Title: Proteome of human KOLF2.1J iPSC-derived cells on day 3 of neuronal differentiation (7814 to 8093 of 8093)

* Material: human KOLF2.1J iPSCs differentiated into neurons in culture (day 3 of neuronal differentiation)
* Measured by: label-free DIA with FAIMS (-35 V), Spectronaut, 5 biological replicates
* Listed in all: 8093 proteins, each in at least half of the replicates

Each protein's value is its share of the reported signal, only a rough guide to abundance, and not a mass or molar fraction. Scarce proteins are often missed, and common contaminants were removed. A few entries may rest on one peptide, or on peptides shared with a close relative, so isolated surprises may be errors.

SWI/SNF-related matrix-associated actin-dependent regulator of chromatin subfamily D member 3 (SMARCD3): 1.9 ppm, found in 4 of 5; Tapasin (TAPBP): 1.9 ppm, found in 3 of 5; Angiomotin-like protein 2 (AMOTL2): 1.9 ppm, found in 4 of 5; Ubiquinol-cytochrome c reductase complex assembly factor 5 (UQCC5): 1.9 ppm, found in 3 of 5; F-box only protein 17 (FBXO17): 1.9 ppm, found in 4 of 5; Ribosomal protein S6 kinase alpha-5 (RPS6KA5): 1.9 ppm; Ran-binding protein 17 (RANBP17): 1.9 ppm, found in 3 of 5; Zinc finger protein 852 (ZNF852/ZKSCAN7): 1.9 ppm, found in 4 of 5; Protein C3orf33 (C3orf33): 1.9 ppm, found in 4 of 5; Endoribonuclease YbeY (YBEY): 1.9 ppm, found in 4 of 5; Transmembrane protein 200A (TMEM200A): 1.9 ppm, found in 3 of 5; 2'-5'-oligoadenylate synthase 3 (OAS3): 1.9 ppm, found in 4 of 5; Phospholipid transfer protein C2CD2L (C2CD2L): 1.9 ppm; SH2 domain-containing protein 5 (SH2D5): 1.9 ppm, found in 4 of 5; Homeobox protein TGIF2 (TGIF2): 1.8 ppm, found in 3 of 5; Metabotropic glutamate receptor 7 (GRM7): 1.8 ppm, found in 4 of 5; Transforming growth factor beta-1-induced transcript 1 protein (TGFB1I1): 1.8 ppm, found in 4 of 5; Glucose-fructose oxidoreductase domain-containing protein 1 (GFOD1): 1.8 ppm, found in 4 of 5; Myosin-8 (MYH8): 1.8 ppm, found in 3 of 5; Neudesin (NENF): 1.8 ppm, found in 4 of 5; Iron-sulfur cluster assembly 2 homolog, mitochondrial (ISCA2): 1.8 ppm, found in 3 of 5; Acyl-CoA dehydrogenase family member 11 (ACAD11): 1.8 ppm; H(+)/Cl(-) exchange transporter 4 (CLCN4): 1.8 ppm, found in 3 of 5; Integrator complex subunit 6-like (INTS6L): 1.8 ppm, found in 3 of 5.
Protein FAM83F (FAM83F): 1.8 ppm; Microtubule-associated tyrosine carboxypeptidase 1 (MATCAP1): 1.8 ppm; Homeobox protein SIX5 (SIX5): 1.8 ppm; Probable RNA-binding protein 18 (RBM18): 1.8 ppm, found in 3 of 5; Inhibitor of Bruton tyrosine kinase (IBTK): 1.8 ppm, found in 4 of 5; Glycerophosphodiester phosphodiesterase domain-containing protein 5 (GDPD5): 1.8 ppm, found in 3 of 5; Spermatogenesis-associated protein 2 (SPATA2): 1.8 ppm, found in 4 of 5; Methionine-R-sulfoxide reductase B2, mitochondrial (MSRB2): 1.8 ppm, found in 3 of 5; Armadillo repeat-containing X-linked protein 4 (ARMCX4): 1.7 ppm, found in 4 of 5; Kunitz-type protease inhibitor 2 (SPINT2): 1.7 ppm, found in 4 of 5; Ubiquitin carboxyl-terminal hydrolase 20 (USP20): 1.7 ppm, found in 3 of 5; Zinc finger protein 667 (ZNF667): 1.7 ppm, found in 3 of 5; Transcription termination factor 1, mitochondrial (MTERF1): 1.7 ppm, found in 4 of 5; Large ribosomal subunit protein uL18m (MRPL18): 1.7 ppm, found in 3 of 5; Collagen alpha-1(IX) chain (COL9A1): 1.7 ppm, found in 3 of 5; D-2-hydroxyglutarate dehydrogenase, mitochondrial (D2HGDH): 1.7 ppm, found in 4 of 5; Ephrin type-A receptor 7 (EPHA7): 1.7 ppm, found in 4 of 5; Antiviral innate immune response receptor RIG-I (RIGI): 1.7 ppm, found in 3 of 5; Tetraspanin-6 (TSPAN6): 1.7 ppm, found in 3 of 5; Serine/threonine-protein kinase NLK (NLK): 1.7 ppm, found in 3 of 5; NADPH-dependent 3-demethoxyubiquinone 3-hydroxylase, mitochondrial (COQ7): 1.7 ppm, found in 3 of 5; Histone H1.1 (H1-1): 1.7 ppm, found in 3 of 5; Protein angel homolog 1 (ANGEL1): 1.7 ppm; HIG1 domain family member 2A, mitochondrial (HIGD2A): 1.7 ppm.
Sterol regulatory element-binding protein 1 (SREBF1): 1.7 ppm; Zinc finger protein 529 (ZNF529): 1.7 ppm, found in 4 of 5; Protein spire homolog 1 (SPIRE1): 1.7 ppm, found in 4 of 5; Prostamide/prostaglandin F synthase (PRXL2B): 1.7 ppm, found in 4 of 5; Chromogranin-A (CHGA): 1.7 ppm, found in 3 of 5; Hyccin 2 (HYCC2): 1.7 ppm, found in 4 of 5; Netrin receptor UNC5C (UNC5C): 1.7 ppm; Zinc finger protein 141 (ZNF141): 1.7 ppm; Transcription factor SOX-3 (SOX3): 1.6 ppm, found in 3 of 5; Zinc finger CCHC-type and RNA-binding motif-containing protein 1 (ZCRB1): 1.6 ppm; Nucleolar protein 12 (NOL12): 1.6 ppm; Protein unc-93 homolog B1 (UNC93B1): 1.6 ppm, found in 4 of 5; CDP-diacylglycerol--glycerol-3-phosphate 3-phosphatidyltransferase, mitochondrial (PGS1): 1.6 ppm, found in 4 of 5; DEP domain-containing protein 1A (DEPDC1): 1.6 ppm, found in 4 of 5; Midnolin (MIDN): 1.6 ppm, found in 3 of 5; Ankyrin repeat domain-containing protein 40 (ANKRD40): 1.6 ppm, found in 3 of 5; Palmitoyltransferase ZDHHC20 (ZDHHC20): 1.6 ppm, found in 3 of 5; Type 2 phosphatidylinositol 4,5-bisphosphate 4-phosphatase (PIP4P2): 1.6 ppm, found in 3 of 5; Sodium-dependent neutral amino acid transporter B(0)AT2 (SLC6A15): 1.6 ppm; Low-density lipoprotein receptor-related protein 3 (LRP3): 1.6 ppm, found in 4 of 5; RNA guanine-N7 methyltransferase-activating subunit-like protein (RAMACL/RAMAC): 1.6 ppm, found in 3 of 5; Tyrosine-protein phosphatase non-receptor type 14 (PTPN14): 1.6 ppm; RIMS-binding protein 2 (RIMBP2): 1.6 ppm, found in 3 of 5; CUE domain-containing protein 1 (CUEDC1): 1.6 ppm, found in 3 of 5.
Mitochondrial thiamine pyrophosphate carrier (SLC25A19): 1.6 ppm; Coenzyme Q-binding protein COQ10 homolog B, mitochondrial (COQ10B): 1.6 ppm; Ubiquitin domain-containing protein 2 (UBTD2): 1.6 ppm, found in 3 of 5; Cell division cycle-associated protein 3 (CDCA3): 1.6 ppm, found in 3 of 5; E3 ubiquitin-protein ligase RNF8 (RNF8): 1.6 ppm, found in 3 of 5; Proteinase-activated receptor 1 (F2R): 1.6 ppm; Inositol monophosphatase 2 (IMPA2): 1.6 ppm, found in 3 of 5; Male-enhanced antigen 1 (MEA1): 1.6 ppm, found in 3 of 5; Serine/threonine-protein kinase PAK 5 (PAK5): 1.6 ppm, found in 3 of 5; DNA helicase MCM9 (MCM9): 1.6 ppm; S100P-binding protein (S100PBP): 1.6 ppm, found in 4 of 5; Forkhead box protein O3 (FOXO3): 1.5 ppm, found in 3 of 5; Ankyrin repeat domain-containing protein 13B (ANKRD13B): 1.5 ppm, found in 4 of 5; Oxysterols receptor LXR-beta (NR1H2/NR1H3): 1.5 ppm, found in 3 of 5; Neuroligin-3 (NLGN3): 1.5 ppm; Collagen alpha-1(V) chain (COL5A1): 1.5 ppm; Migration and invasion-inhibitory protein (MIIP): 1.5 ppm, found in 3 of 5; Zinc finger homeobox protein 2 (ZFHX2): 1.5 ppm; Tropomodulin-1 (TMOD1): 1.5 ppm; Transcription factor E2F5 (E2F5): 1.5 ppm, found in 3 of 5; SOSS complex subunit C (INIP): 1.5 ppm, found in 4 of 5; PR domain zinc finger protein 8 (PRDM8): 1.5 ppm, found in 3 of 5; MAP3K12-binding inhibitory protein 1 (MBIP): 1.5 ppm, found in 4 of 5; F-box/LRR-repeat protein 14 (FBXL14): 1.5 ppm.
Solute carrier family 2, facilitated glucose transporter member 10 (SLC2A10): 1.5 ppm, found in 3 of 5; Chloride intracellular channel protein 6 (CLIC6/CLIC5): 1.5 ppm, found in 3 of 5; Signal transducer and activator of transcription 6 (STAT6): 1.5 ppm, found in 4 of 5; Protein kinase C-binding protein NELL2 (NELL2): 1.5 ppm, found in 3 of 5; Serine/threonine-protein phosphatase 2A regulatory subunit B'' subunit alpha (PPP2R3A): 1.5 ppm, found in 4 of 5; Glutamate receptor ionotropic, kainate 2 (GRIK2): 1.5 ppm; tRNA (cytosine(38)-C(5))-methyltransferase (TRDMT1): 1.5 ppm, found in 3 of 5; Beclin-1 (BECN1): 1.4 ppm, found in 3 of 5; Cadherin-4 (CDH4): 1.4 ppm, found in 4 of 5; Actin-related protein 2/3 complex subunit 1B (ARPC1B): 1.4 ppm, found in 4 of 5; Kinesin-like protein KIF26A (KIF26A): 1.4 ppm, found in 3 of 5; Mitochondrial inner membrane protease subunit 1 (IMMP1L): 1.4 ppm, found in 4 of 5; CREB-regulated transcription coactivator 2 (CRTC2): 1.4 ppm, found in 3 of 5; Huntingtin-interacting protein 1-related protein (HIP1R): 1.4 ppm; AF4/FMR2 family member 3 (AFF3): 1.4 ppm, found in 3 of 5; Mitochondrial import receptor subunit TOM40B (TOMM40L): 1.4 ppm, found in 3 of 5; APC membrane recruitment protein 3 (AMER3): 1.4 ppm, found in 3 of 5; E3 ubiquitin-protein transferase RMND5A (RMND5A): 1.4 ppm; Charged multivesicular body protein 2b (CHMP2B): 1.4 ppm, found in 3 of 5; Zinc finger and BTB domain-containing protein 8A (ZBTB8A): 1.4 ppm; E3 ubiquitin-protein ligase DZIP3 (DZIP3): 1.4 ppm, found in 4 of 5; Thrombospondin type-1 domain-containing protein 7B (THSD7B): 1.4 ppm, found in 3 of 5; Phosphatase and actin regulator 1 (PHACTR1): 1.4 ppm, found in 4 of 5; Small ribosomal subunit protein uS12 (RPS23): 1.4 ppm, found in 4 of 5.
Ergosterol biosynthetic protein 28 homolog (ERG28): 1.4 ppm, found in 3 of 5; OX-2 membrane glycoprotein (CD200): 1.4 ppm, found in 3 of 5; Adenomatous polyposis coli protein 2 (APC2): 1.4 ppm, found in 4 of 5; Prickle-like protein 2 (PRICKLE2): 1.4 ppm, found in 4 of 5; Intraflagellar transport protein 46 homolog (IFT46): 1.4 ppm, found in 3 of 5; Nuclear factor of activated T-cells 5 (NFAT5): 1.3 ppm, found in 4 of 5; Kelch domain-containing protein 8A (KLHDC8A): 1.3 ppm, found in 4 of 5; Neuronal vesicle trafficking-associated protein 2 (NSG2): 1.3 ppm, found in 3 of 5; Zinc finger protein ZIC 5 (ZIC5): 1.3 ppm, found in 3 of 5; Protein shisa-2 homolog (SHISA2): 1.3 ppm; Ashwin (C2orf49): 1.3 ppm, found in 3 of 5; N-acetylglucosamine-1-phosphodiester alpha-N-acetylglucosaminidase (NAGPA): 1.3 ppm; Tubulin epsilon and delta complex protein 2 (TEDC2): 1.3 ppm, found in 4 of 5; Platelet-derived growth factor receptor beta (PDGFRB): 1.3 ppm, found in 3 of 5; Thiamine-triphosphatase (THTPA): 1.3 ppm, found in 4 of 5; Paralemmin-3 (PALM3): 1.3 ppm, found in 3 of 5; Liprin-alpha-4 (PPFIA4): 1.3 ppm, found in 3 of 5; Acyl-coenzyme A thioesterase 11 (ACOT11): 1.3 ppm; Voltage-gated potassium channel subunit beta-2 (KCNAB2): 1.3 ppm, found in 3 of 5; OCIA domain-containing protein 2 (OCIAD2): 1.3 ppm, found in 3 of 5; Partitioning defective 6 homolog alpha (PARD6A): 1.3 ppm, found in 4 of 5; Protein Wnt-5b (WNT5B): 1.3 ppm, found in 3 of 5; Zinc finger protein 670 (ZNF670): 1.3 ppm, found in 4 of 5; Semaphorin-3C (SEMA3C): 1.3 ppm, found in 3 of 5.
Bone morphogenetic protein receptor type-2 (BMPR2): 1.3 ppm, found in 3 of 5; Haloacid dehalogenase-like hydrolase domain-containing protein 3 (HDHD3): 1.3 ppm, found in 3 of 5; DNA-directed RNA polymerase III subunit RPC9 (CRCP): 1.2 ppm, found in 4 of 5; Myosin regulatory light chain 11 (MYL11): 1.2 ppm, found in 3 of 5; Protein phosphatase 1 regulatory subunit 12B (PPP1R12B): 1.2 ppm, found in 4 of 5; Neurofilament heavy polypeptide (NEFH): 1.2 ppm, found in 4 of 5; Myogenesis-regulating glycosidase (MYORG): 1.2 ppm; Zinc finger protein 354A (ZNF354A): 1.2 ppm, found in 4 of 5; Junctional adhesion molecule B (JAM2): 1.2 ppm, found in 3 of 5; Zinc finger protein 764 (ZNF764): 1.2 ppm, found in 3 of 5; E3 ubiquitin-protein ligase TRAF7 (TRAF7): 1.2 ppm, found in 4 of 5; Homeobox protein TGIF1 (TGIF1): 1.2 ppm, found in 3 of 5; Zinc finger protein 737 (ZNF737): 1.2 ppm, found in 4 of 5; Dickkopf-related protein 3 (DKK3): 1.2 ppm, found in 3 of 5; Calcium release-activated calcium channel protein 1 (ORAI1): 1.2 ppm, found in 4 of 5; Frizzled-6 (FZD6): 1.2 ppm, found in 3 of 5; SMC5-SMC6 complex localization factor protein 2 (SLF2): 1.2 ppm, found in 3 of 5; MTRF1L release factor glutamine methyltransferase (HEMK1): 1.2 ppm, found in 3 of 5; Heat shock factor-binding protein 1 (HSBP1): 1.2 ppm, found in 3 of 5; Ragulator complex protein LAMTOR5 (LAMTOR5): 1.2 ppm, found in 4 of 5; Dermatan-sulfate epimerase (DSE): 1.2 ppm; Kinesin-like protein KIF17 (KIF17): 1.2 ppm; Proton-transporting V-type ATPase complex assembly regulator TMEM9 (TMEM9): 1.2 ppm, found in 3 of 5; Centrosome and spindle pole-associated protein 1 (CSPP1): 1.2 ppm, found in 3 of 5.
Protein AMN1 homolog (AMN1): 1.1 ppm, found in 4 of 5; Protein diaphanous homolog 2 (DIAPH2): 1.1 ppm, found in 4 of 5; Sodium/hydrogen exchanger 6 (SLC9A6): 1.1 ppm, found in 3 of 5; Glycerophosphodiester phosphodiesterase 1 (GDE1): 1.1 ppm, found in 3 of 5; Phospholipase ABHD3 (ABHD3): 1.1 ppm, found in 3 of 5; ADP-ribosylation factor-like protein 5B (ARL5B): 1.1 ppm, found in 4 of 5; Ceramide synthase 4 (CERS4): 1.1 ppm, found in 4 of 5; Spindle and centriole-associated protein 1 (SPICE1): 1.1 ppm, found in 4 of 5; Tyrosine-protein kinase receptor UFO (AXL): 1.1 ppm, found in 3 of 5; Immunoglobulin superfamily member 1 (IGSF1): 1.1 ppm, found in 3 of 5; VPS10 domain-containing receptor SorCS1 (SORCS1): 1.1 ppm, found in 3 of 5; Fibrillin-3 (FBN3): 1.1 ppm, found in 3 of 5; Protein WWC2 (WWC2): 1 ppm; DENN domain-containing protein 1B (DENND1B): 1 ppm, found in 3 of 5; Mitochondrial import inner membrane translocase subunit Tim9 (TIMM9): 1 ppm, found in 3 of 5; Zinc finger protein 431 (ZNF431): 1 ppm, found in 3 of 5; Zinc finger protein 552 (ZNF552): 1 ppm, found in 3 of 5; Ankyrin repeat and IBR domain-containing protein 1 (ANKIB1): 1 ppm, found in 3 of 5; Zinc finger protein 417 (ZNF417/ZNF587): 1 ppm; Zinc finger protein 436 (ZNF436): 1 ppm, found in 3 of 5; GTP-binding protein GEM (GEM/RRAD/REM2): 1 ppm, found in 4 of 5; Coiled-coil domain-containing protein 186 (CCDC186): 1 ppm, found in 4 of 5; NEB: 1 ppm, found in 3 of 5; Zinc finger protein 562 (ZNF562): 1 ppm, found in 3 of 5.
DNA repair protein complementing XP-A cells (XPA): 0.99 ppm; Testican-2 (SPOCK2): 0.99 ppm, found in 3 of 5; TBC1 domain family member 31 (TBC1D31): 0.98 ppm, found in 3 of 5; Deoxyhypusine hydroxylase (DOHH): 0.98 ppm, found in 4 of 5; Mitochondrial coenzyme A diphosphatase NUDT8 (NUDT8): 0.98 ppm, found in 3 of 5; Podocalyxin (PODXL): 0.96 ppm, found in 3 of 5; Differentially expressed in FDCP 6 homolog (DEF6): 0.96 ppm, found in 3 of 5; PI-PLC X domain-containing protein 1 (PLCXD1): 0.95 ppm, found in 3 of 5; Zinc finger protein 239 (ZNF239): 0.95 ppm, found in 3 of 5; RNA-binding protein 47 (RBM47): 0.94 ppm, found in 4 of 5; Sphingomyelin phosphodiesterase 3 (SMPD3): 0.94 ppm, found in 3 of 5; Alpha-N-acetylneuraminide alpha-2,8-sialyltransferase (ST8SIA1): 0.93 ppm, found in 3 of 5; Synemin (SYNM): 0.92 ppm, found in 4 of 5; Neuron navigator 3 (NAV3): 0.92 ppm, found in 4 of 5; Plasma protease C1 inhibitor (SERPING1): 0.92 ppm, found in 4 of 5; Protein O-mannosyl-transferase TMEM260 (TMEM260): 0.91 ppm, found in 4 of 5; Beta-parvin (PARVB): 0.91 ppm, found in 3 of 5; Lipoyl synthase, mitochondrial (LIAS): 0.91 ppm, found in 4 of 5; Exonuclease 1 (EXO1): 0.89 ppm; Homocysteine-responsive endoplasmic reticulum-resident ubiquitin-like domain member 1 protein (HERPUD1): 0.89 ppm, found in 4 of 5; Osteoclast-stimulating factor 1 (OSTF1): 0.89 ppm, found in 4 of 5; NEDD4-binding protein 3 (N4BP3): 0.88 ppm, found in 3 of 5; Biogenesis of lysosome-related organelles complex 1 subunit 6 (BLOC1S6): 0.86 ppm, found in 3 of 5; Beta-arrestin-1 (ARRB1): 0.85 ppm, found in 3 of 5.
Neuronal tyrosine-phosphorylated phosphoinositide-3-kinase adapter 1 (NYAP1): 0.84 ppm; UV-stimulated scaffold protein A (UVSSA): 0.83 ppm, found in 3 of 5; Homogentisate 1,2-dioxygenase (HGD): 0.8 ppm, found in 3 of 5; Kelch-like protein 21 (KLHL21): 0.8 ppm, found in 3 of 5; Matrix metalloproteinase-25 (MMP25): 0.79 ppm, found in 4 of 5; Neutral cholesterol ester hydrolase 1 (NCEH1): 0.77 ppm, found in 3 of 5; Solute carrier family 2, facilitated glucose transporter member 8 (SLC2A8): 0.77 ppm, found in 4 of 5; Peptidyl-prolyl cis-trans isomerase FKBP11 (FKBP11): 0.76 ppm, found in 3 of 5; Protein N-terminal glutamine amidohydrolase (NTAQ1): 0.74 ppm, found in 4 of 5; Zinc finger protein 408 (ZNF408): 0.73 ppm, found in 3 of 5; Ubiquitin carboxyl-terminal hydrolase 27 (USP27X): 0.73 ppm, found in 3 of 5; Inhibitory synaptic factor 1 (INSYN1): 0.73 ppm, found in 3 of 5; Forkhead box protein L2 (FOXL2): 0.72 ppm, found in 3 of 5; Syntaphilin (SNPH): 0.72 ppm, found in 4 of 5; Tenascin (TNC): 0.72 ppm, found in 3 of 5; Serine/threonine/tyrosine-interacting-like protein 2 (STYXL2): 0.71 ppm, found in 3 of 5; Zinc finger protein 273 (ZNF273): 0.71 ppm, found in 3 of 5; Zinc finger protein 595 (ZNF595): 0.7 ppm, found in 3 of 5; Xylosyl- and glucuronyltransferase LARGE1 (LARGE1): 0.69 ppm, found in 3 of 5; RNA polymerase II elongation factor ELL2 (ELL2): 0.68 ppm, found in 3 of 5; Mapk-regulated corepressor-interacting protein 1 (MCRIP1): 0.68 ppm, found in 4 of 5; Calsyntenin-2 (CLSTN2): 0.66 ppm, found in 4 of 5; Zinc finger and BTB domain-containing protein 44 (ZBTB44): 0.66 ppm, found in 3 of 5; AF4/FMR2 family member 1 (AFF1): 0.65 ppm, found in 3 of 5.
DNA fragmentation factor subunit beta (DFFB): 0.61 ppm, found in 3 of 5; Leucine-rich repeat LGI family member 4 (LGI4): 0.6 ppm, found in 3 of 5; Kinesin-like protein KIF1C (KIF1C): 0.56 ppm, found in 3 of 5; Myosin-6 (MYH6): 0.54 ppm, found in 3 of 5; Solute carrier family 35 member E2B (SLC35E2B): 0.52 ppm, found in 3 of 5; Zinc finger protein 154 (ZNF154): 0.51 ppm, found in 3 of 5; Magnesium transporter NIPA1 (NIPA1): 0.5 ppm, found in 3 of 5; Fibroblast growth factor 2 (FGF2): 0.49 ppm, found in 3 of 5; SH2 domain-containing protein 3C (SH2D3C): 0.49 ppm, found in 3 of 5; CASP8-associated protein 2 (CASP8AP2): 0.49 ppm, found in 3 of 5; Zinc finger SWIM domain-containing protein 1 (ZSWIM1): 0.49 ppm, found in 4 of 5; Cyclin-C (CCNC): 0.48 ppm, found in 3 of 5; RNA-binding motif, single-stranded-interacting protein 3 (RBMS3): 0.47 ppm, found in 3 of 5; Vascular endothelial zinc finger 1 (VEZF1): 0.46 ppm, found in 3 of 5; BDNF/NT-3 growth factors receptor (NTRK2): 0.45 ppm, found in 4 of 5; NMDA receptor synaptonuclear signaling and neuronal migration factor (NSMF): 0.45 ppm, found in 3 of 5; Lysosomal cobalamin transporter ABCD4 (ABCD4): 0.44 ppm, found in 3 of 5; Beta-galactoside alpha-2,6-sialyltransferase 1 (ST6GAL1): 0.41 ppm, found in 3 of 5; Thrombospondin-2 (THBS2): 0.41 ppm, found in 3 of 5; ERBB receptor feedback inhibitor 1 (ERRFI1): 0.4 ppm, found in 3 of 5; Protein FAM200B (FAM200B): 0.4 ppm, found in 3 of 5; Zinc finger protein 329 (ZNF329): 0.39 ppm, found in 3 of 5; CXADR-like membrane protein (CLMP): 0.37 ppm, found in 3 of 5; Polycomb group RING finger protein 2 (PCGF2): 0.32 ppm, found in 3 of 5.
Cyclic GMP-AMP synthase (CGAS): 0.26 ppm, found in 4 of 5; Forkhead box protein O1 (FOXO1): 0.25 ppm, found in 3 of 5; Villin-1 (VIL1): 0.25 ppm, found in 3 of 5; Probable E3 ubiquitin-protein ligase TRIML2 (TRIML2): 0.24 ppm, found in 3 of 5; Rhombotin-1 (LMO1): 0.22 ppm, found in 3 of 5; F-box/LRR-repeat protein 2 (FBXL2): 0.21 ppm, found in 3 of 5; Zinc finger protein 398 (ZNF398): 0.21 ppm, found in 3 of 5; Induced myeloid leukemia cell differentiation protein Mcl-1 (MCL1): 0.2 ppm, found in 3 of 5; SLIT and NTRK-like protein 3 (SLITRK3): 0.19 ppm, found in 3 of 5; Glucocorticoid receptor (NR3C1): 0.19 ppm, found in 3 of 5; Kidney mitochondrial carrier protein 1 (SLC25A30): 0.19 ppm, found in 3 of 5; cGMP-dependent 3',5'-cyclic phosphodiesterase (PDE2A): 0.0016 ppm, found in 3 of 5; RNA-binding protein 24 (RBM24/RBM38): 0.0012 ppm, found in 3 of 5; Pleckstrin homology domain-containing family B member 2 (PLEKHB2): 0.0012 ppm, found in 3 of 5; Inactive dipeptidyl peptidase 10 (DPP10): 0.0012 ppm, found in 3 of 5; Repulsive guidance molecule B (RGMB): 0.0012 ppm, found in 3 of 5.